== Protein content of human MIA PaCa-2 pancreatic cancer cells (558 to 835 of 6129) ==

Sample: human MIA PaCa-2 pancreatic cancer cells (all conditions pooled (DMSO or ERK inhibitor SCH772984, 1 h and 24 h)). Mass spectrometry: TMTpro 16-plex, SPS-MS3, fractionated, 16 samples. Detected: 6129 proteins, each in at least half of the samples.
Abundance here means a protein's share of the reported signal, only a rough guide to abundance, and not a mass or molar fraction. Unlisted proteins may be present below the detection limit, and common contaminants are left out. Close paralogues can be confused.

symbol,name,amount (%)
ZYX,Zyxin,0.033
QARS1,Glutamine--tRNA ligase,0.033
FLII,Protein flightless-1 homolog,0.033
SMARCA5,SWI/SNF-related matrix-associated actin-dependent regulator of chromatin subfamily A member 5,0.033
PRPF40A,Pre-mRNA-processing factor 40 homolog A,0.032
HADHB,"Trifunctional enzyme subunit beta, mitochondrial",0.032
SCFD1,Sec1 family domain-containing protein 1,0.032
DDX6,Probable ATP-dependent RNA helicase DDX6,0.032
DCTN2,Dynactin subunit 2,0.032
SMC4,Structural maintenance of chromosomes protein 4,0.032
PDAP1,28 kDa heat- and acid-stable phosphoprotein,0.032
MSH2,DNA mismatch repair protein Msh2,0.032
APEX1,DNA repair nuclease/redox regulator APEX1,0.032
DDX42,ATP-dependent RNA helicase DDX42,0.032
PSMD6,26S proteasome non-ATPase regulatory subunit 6,0.032
HSD17B4,Peroxisomal multifunctional enzyme type 2,0.032
CORO1C,Coronin-1C,0.032
ELP1,Elongator complex protein 1,0.032
UQCRC2,"Cytochrome b-c1 complex subunit 2, mitochondrial",0.032
NSF,Vesicle-fusing ATPase,0.032
DLAT,"Dihydrolipoyllysine-residue acetyltransferase component of pyruvate dehydrogenase complex, mitochondrial",0.032
ANP32B,Acidic leucine-rich nuclear phosphoprotein 32 family member B,0.032
GET3,ATPase GET3,0.032
MTREX,Exosome RNA helicase MTR4,0.032
ACIN1,Apoptotic chromatin condensation inducer in the nucleus,0.031
PRPF6,Pre-mRNA-processing factor 6,0.031
CENPF,Centromere protein F,0.031
AFG3L2,Mitochondrial inner membrane m-AAA protease component AFG3L2,0.031
UGGT1,UDP-glucose:glycoprotein glucosyltransferase 1,0.031
PPA2,"Inorganic pyrophosphatase 2, mitochondrial",0.031
VAPA,Vesicle-associated membrane protein-associated protein A,0.031
NOMO2,BOS complex subunit NOMO2,0.031
LRRC59,Leucine-rich repeat-containing protein 59,0.031
USP39,Ubiquitin carboxyl-terminal hydrolase 39,0.031
ARPC2,Actin-related protein 2/3 complex subunit 2,0.031
CD44,CD44 antigen,0.031
PSMA4,Proteasome subunit alpha type-4,0.031
GLUD1/GLUD2,"Glutamate dehydrogenase 1, mitochondrial",0.031
USP9X,Ubiquitin carboxyl-terminal hydrolase 9X,0.031
CALM3/CALM2/CALM1,Calmodulin-3,0.031
SMC3,Structural maintenance of chromosomes protein 3,0.031
USP7,Ubiquitin carboxyl-terminal hydrolase 7,0.031
SUCLG2,"Succinate--CoA ligase [GDP-forming] subunit beta, mitochondrial",0.031
PSMA2,Proteasome subunit alpha type-2,0.031
TP53BP1,TP53-binding protein 1,0.03
ETFB,Electron transfer flavoprotein subunit beta,0.03
GDI1,Rab GDP dissociation inhibitor alpha,0.03
NUP214,Nuclear pore complex protein Nup214,0.03
LRRFIP1,Leucine-rich repeat flightless-interacting protein 1,0.03
NCEH1,Neutral cholesterol ester hydrolase 1,0.03
FKBP3,Peptidyl-prolyl cis-trans isomerase FKBP3,0.03
PDS5A,Sister chromatid cohesion protein PDS5 homolog A,0.03
SPATS2L,SPATS2-like protein,0.03
SMC1A,Structural maintenance of chromosomes protein 1A,0.03
NUDT5,ADP-sugar pyrophosphatase,0.03
RPA1,Replication protein A 70 kDa DNA-binding subunit,0.03
TUBB3,Tubulin beta-3 chain,0.03
MYO18A,Unconventional myosin-XVIIIa,0.03
NANS,N-acetylneuraminate-9-phosphate synthase,0.03
PNN,Pinin,0.03
PPP1CA,Serine/threonine-protein phosphatase PP1-alpha catalytic subunit,0.03
CHD4,Chromodomain-helicase-DNA-binding protein 4,0.03
ALDH18A1,Delta-1-pyrroline-5-carboxylate synthase,0.03
PTPN11,Tyrosine-protein phosphatase non-receptor type 11,0.03
NUP155,Nuclear pore complex protein Nup155,0.03
EIF5,Eukaryotic translation initiation factor 5,0.03
LETM1,Mitochondrial proton/calcium exchanger protein,0.03
DDX18,ATP-dependent RNA helicase DDX18,0.03
NUP98,Nuclear pore complex protein Nup98-Nup96,0.03
DDX46,Probable ATP-dependent RNA helicase DDX46,0.03
ZNF638,Zinc finger protein 638,0.03
UTP20,Small subunit processome component 20 homolog,0.029
HNRNPA3,Heterogeneous nuclear ribonucleoprotein A3,0.029
DDX24,ATP-dependent RNA helicase DDX24,0.029
CLUH,Clustered mitochondria protein homolog,0.029
THOC2,THO complex subunit 2,0.029
IGF2R,Cation-independent mannose-6-phosphate receptor,0.029
CSNK2A1/CSNK2A3,Casein kinase II subunit alpha,0.029
EIF3G,Eukaryotic translation initiation factor 3 subunit G,0.029
TRIP12,E3 ubiquitin-protein ligase TRIP12,0.029
RECQL,ATP-dependent DNA helicase Q1,0.029
UBE2N/UBE2NL,Ubiquitin-conjugating enzyme E2 N,0.029
SNX2,Sorting nexin-2,0.029
RPL17,Large ribosomal subunit protein uL22,0.029
DDX23,Probable ATP-dependent RNA helicase DDX23,0.029
RBM12,RNA-binding protein 12,0.029
RANBP3,Ran-binding protein 3,0.029
SRP9,Signal recognition particle 9 kDa protein,0.029
RNH1,Ribonuclease inhibitor,0.029
SRP54,Signal recognition particle subunit SRP54,0.029
RDX,Radixin,0.029
RPL28,Large ribosomal subunit protein eL28,0.029
PRPS2,Ribose-phosphate pyrophosphokinase 2,0.029
PSMC6,26S proteasome regulatory subunit 10B,0.029
EIF2S3/EIF2S3B,Eukaryotic translation initiation factor 2 subunit 3,0.029
PSMB5,Proteasome subunit beta type-5,0.029
EPS15,Epidermal growth factor receptor substrate 15,0.029
DLD,"Dihydrolipoyl dehydrogenase, mitochondrial",0.028
PSPC1,Paraspeckle component 1,0.028
HCFC1,Host cell factor 1,0.028
DARS2,"Aspartate--tRNA ligase, mitochondrial",0.028
ECI2,Enoyl-CoA delta isomerase 2,0.028
RSU1,Ras suppressor protein 1,0.028
STAU1,Double-stranded RNA-binding protein Staufen homolog 1,0.028
SMU1,WD40 repeat-containing protein SMU1,0.028
AP2A2,AP-2 complex subunit alpha-2,0.028
NAT10,RNA cytidine acetyltransferase,0.028
SEC16A,Protein transport protein Sec16A,0.028
ESYT1,Extended synaptotagmin-1,0.028
NCBP1,Nuclear cap-binding protein subunit 1,0.028
SMC2,Structural maintenance of chromosomes protein 2,0.028
XRN2,5'-3' exoribonuclease 2,0.028
API5,Apoptosis inhibitor 5,0.028
MKI67,Proliferation marker protein Ki-67,0.028
SF3A3,Splicing factor 3A subunit 3,0.028
DYNLL1,"Dynein light chain 1, cytoplasmic",0.028
PELP1,"Proline-, glutamic acid- and leucine-rich protein 1",0.027
MAT2A,S-adenosylmethionine synthase isoform type-2,0.027
MCCC2,"Methylcrotonoyl-CoA carboxylase beta chain, mitochondrial",0.027
NOP14,Nucleolar protein 14,0.027
SERPINB1,Leukocyte elastase inhibitor,0.027
ERP44,Endoplasmic reticulum resident protein 44,0.027
CAPZB,F-actin-capping protein subunit beta,0.027
SEC31A,Protein transport protein Sec31A,0.027
CHORDC1,Cysteine and histidine-rich domain-containing protein 1,0.027
MACROH2A1,Core histone macro-H2A.1,0.027
ITPA,Inosine triphosphate pyrophosphatase,0.027
KLC1,Kinesin light chain 1,0.027
PMPCA,Mitochondrial-processing peptidase subunit alpha,0.027
ANKRD50,Ankyrin repeat domain-containing protein 50,0.027
PSMC4,26S proteasome regulatory subunit 6B,0.027
RAC1/RAC3,Ras-related C3 botulinum toxin substrate 1,0.027
THRAP3,Thyroid hormone receptor-associated protein 3,0.027
GBF1,Golgi-specific brefeldin A-resistance guanine nucleotide exchange factor 1,0.027
ATXN2L,Ataxin-2-like protein,0.027
HAT1,Histone acetyltransferase type B catalytic subunit,0.027
BUB3,Mitotic checkpoint protein BUB3,0.027
AP2M1,AP-2 complex subunit mu,0.027
EIF4A3,Eukaryotic initiation factor 4A-III,0.027
GTPBP4,GTP-binding protein 4,0.027
TMOD3,Tropomodulin-3,0.027
YARS2,"Tyrosine--tRNA ligase, mitochondrial",0.026
NDUFA9,"NADH dehydrogenase [ubiquinone] 1 alpha subcomplex subunit 9, mitochondrial",0.026
SAMHD1,Deoxynucleoside triphosphate triphosphohydrolase SAMHD1,0.026
ADI1,Acireductone dioxygenase,0.026
SEPTIN2,Septin-2,0.026
DNAJA2,DnaJ homolog subfamily A member 2,0.026
XPO7,Exportin-7,0.026
CLIP1,CAP-Gly domain-containing linker protein 1,0.026
REL,Proto-oncogene c-Rel,0.026
TRIP11,Thyroid receptor-interacting protein 11,0.026
ASMTL,Probable bifunctional dTTP/UTP pyrophosphatase/methyltransferase protein,0.026
NUDT21,Cleavage and polyadenylation specificity factor subunit 5,0.026
BZW1,eIF5-mimic protein 2,0.026
PNPT1,"Polyribonucleotide nucleotidyltransferase 1, mitochondrial",0.026
ATP2B4,Plasma membrane calcium-transporting ATPase 4,0.026
AGPS,"Alkyldihydroxyacetonephosphate synthase, peroxisomal",0.026
DNTTIP2,Deoxynucleotidyltransferase terminal-interacting protein 2,0.026
TNKS1BP1,182 kDa tankyrase-1-binding protein,0.026
BCLAF1,Bcl-2-associated transcription factor 1,0.026
CSTB,Cystatin-B,0.026
PXN,Paxillin,0.026
PRKAR1A,cAMP-dependent protein kinase type I-alpha regulatory subunit,0.026
IPO9,Importin-9,0.026
PFAS,Phosphoribosylformylglycinamidine synthase,0.026
DSTN,Destrin,0.026
MOGS,Mannosyl-oligosaccharide glucosidase,0.026
SDHB,"Succinate dehydrogenase [ubiquinone] iron-sulfur subunit, mitochondrial",0.026
SAE1,SUMO-activating enzyme subunit 1,0.026
RPL26/RPL26L1,Large ribosomal subunit protein uL24,0.026
SART3,"Spliceosome associated factor 3, U4/U6 recycling protein",0.026
ISYNA1,Inositol-3-phosphate synthase 1,0.026
HTATSF1,17S U2 SnRNP complex component HTATSF1,0.026
RBM28,RNA-binding protein 28,0.025
ANKHD1,Ankyrin repeat and KH domain-containing protein 1,0.025
RRP12,RRP12-like protein,0.025
PAPOLA,Poly(A) polymerase alpha,0.025
RBM25,RNA-binding protein 25,0.025
NRDC,Nardilysin,0.025
ETF1,Eukaryotic peptide chain release factor subunit 1,0.025
EIF4B,Eukaryotic translation initiation factor 4B,0.025
MAPK1,Mitogen-activated protein kinase 1,0.025
NT5E,5'-nucleotidase,0.025
PPID,Peptidyl-prolyl cis-trans isomerase D,0.025
HEXB,Beta-hexosaminidase subunit beta,0.025
GOLGB1,Golgin subfamily B member 1,0.025
NSFL1C,NSFL1 cofactor p47,0.025
CARS1,"Cysteine--tRNA ligase, cytoplasmic",0.025
ACAD9,"Complex I assembly factor ACAD9, mitochondrial",0.025
ATP5PO,"ATP synthase peripheral stalk subunit OSCP, mitochondrial",0.025
GSTO1,Glutathione S-transferase omega-1,0.025
UBQLN1,Ubiquilin-1,0.025
CMPK1,UMP-CMP kinase,0.025
CTNNA1,Catenin alpha-1,0.025
ACSL3,Fatty acid CoA ligase Acsl3,0.025
AP3D1,AP-3 complex subunit delta-1,0.025
RPL34,Large ribosomal subunit protein eL34,0.025
GSS,Glutathione synthetase,0.025
METAP2,Methionine aminopeptidase 2,0.025
ALDH9A1,4-trimethylaminobutyraldehyde dehydrogenase,0.025
CCAR1,Cell division cycle and apoptosis regulator protein 1,0.025
PSMD13,26S proteasome non-ATPase regulatory subunit 13,0.025
OPA1,"Dynamin-like GTPase OPA1, mitochondrial",0.025
CSTF3,Cleavage stimulation factor subunit 3,0.025
RCC1,Regulator of chromosome condensation,0.025
SNRPA,U1 small nuclear ribonucleoprotein A,0.025
DIS3L2,DIS3-like exonuclease 2,0.025
STAT3,Signal transducer and activator of transcription 3,0.024
NIFK,MKI67 FHA domain-interacting nucleolar phosphoprotein,0.024
ACOT9,"Acyl-coenzyme A thioesterase 9, mitochondrial",0.024
NUCB2,Nucleobindin-2,0.024
UGDH,UDP-glucose 6-dehydrogenase,0.024
COLGALT1,Procollagen galactosyltransferase 1,0.024
RAPH1,Ras-associated and pleckstrin homology domains-containing protein 1,0.024
EDC4,Enhancer of mRNA-decapping protein 4,0.024
CLIC4,Chloride intracellular channel protein 4,0.024
ADSS2,Adenylosuccinate synthetase isozyme 2,0.024
CTTN,Src substrate cortactin,0.024
HSD17B12,Very-long-chain 3-oxoacyl-CoA reductase,0.024
ECH1,"Delta(3,5)-Delta(2,4)-dienoyl-CoA isomerase, mitochondrial",0.024
FAM120A,Constitutive coactivator of PPAR-gamma-like protein 1,0.024
EIF3D,Eukaryotic translation initiation factor 3 subunit D,0.024
GSR,"Glutathione reductase, mitochondrial",0.024
TMX1,Thioredoxin-related transmembrane protein 1,0.024
ARHGAP5,Rho GTPase-activating protein 5,0.024
TNS3,Tensin-3,0.024
IDH1,Isocitrate dehydrogenase [NADP] cytoplasmic,0.024
BPNT1,"3'(2'),5'-bisphosphate nucleotidase 1",0.024
NDUFAB1,"Acyl carrier protein, mitochondrial",0.024
ANK1,Ankyrin-1,0.024
EIF3M,Eukaryotic translation initiation factor 3 subunit M,0.024
DRG1,Developmentally-regulated GTP-binding protein 1,0.024
KIF4A,Chromosome-associated kinesin KIF4A,0.024
CS,"Citrate synthase, mitochondrial",0.024
ATP5PB,"ATP synthase peripheral stalk subunit b, mitochondrial",0.024
EIF6,Eukaryotic translation initiation factor 6,0.024
CAPNS1,Calpain small subunit 1,0.024
PBDC1,Protein PBDC1,0.024
CEBPZ,CCAAT/enhancer-binding protein zeta,0.024
MTOR,Serine/threonine-protein kinase mTOR,0.023
ABCF1,ATP-binding cassette sub-family F member 1,0.023
TOMM70,Mitochondrial import receptor subunit TOM70,0.023
TRMT5,tRNA (guanine(37)-N(1))-methyltransferase,0.023
DNM2,Dynamin-2,0.023
RPL35A,Large ribosomal subunit protein eL33,0.023
GNL3,Guanine nucleotide-binding protein-like 3,0.023
DNAJC7,DnaJ homolog subfamily C member 7,0.023
SARS1,"Serine--tRNA ligase, cytoplasmic",0.023
ARHGAP1,Rho GTPase-activating protein 1,0.023
SEPTIN9,Septin-9,0.023
EIF3E,Eukaryotic translation initiation factor 3 subunit E,0.023
UMPS,Uridine 5'-monophosphate synthase,0.023
FUBP3,Far upstream element-binding protein 3,0.023
SEPTIN7,Septin-7,0.023
ARPC1B,Actin-related protein 2/3 complex subunit 1B,0.023
CTNND1,Catenin delta-1,0.023
TPX2,Targeting protein for Xklp2,0.023
RPS15A,Small ribosomal subunit protein uS8,0.023
PRRC2A,Protein PRRC2A,0.023
CLASP1,CLIP-associating protein 1,0.023
TBCE,Tubulin-specific chaperone E,0.023
DCTN1,Dynactin subunit 1,0.023
EIF2AK2,"Interferon-induced, double-stranded RNA-activated protein kinase",0.023
RPL15,Large ribosomal subunit protein eL15,0.023
HNRNPH3,Heterogeneous nuclear ribonucleoprotein H3,0.023
RPL24,Large ribosomal subunit protein eL24,0.023
CDC5L,Cell division cycle 5-like protein,0.023
OXCT1,"Succinyl-CoA:3-ketoacid coenzyme A transferase 1, mitochondrial",0.023
UBA6,Ubiquitin-like modifier-activating enzyme 6,0.023
CDK1,Cyclin-dependent kinase 1,0.023
LYAR,Cell growth-regulating nucleolar protein,0.023
PSMD5,26S proteasome non-ATPase regulatory subunit 5,0.023
ACO1,Cytoplasmic aconitate hydratase,0.023
ANLN,Anillin,0.023
EPB41L2,Band 4.1-like protein 2,0.023
CYFIP1,Cytoplasmic FMR1-interacting protein 1,0.023
TFAM,"Transcription factor A, mitochondrial",0.023
AIMP1,Aminoacyl tRNA synthase complex-interacting multifunctional protein 1,0.022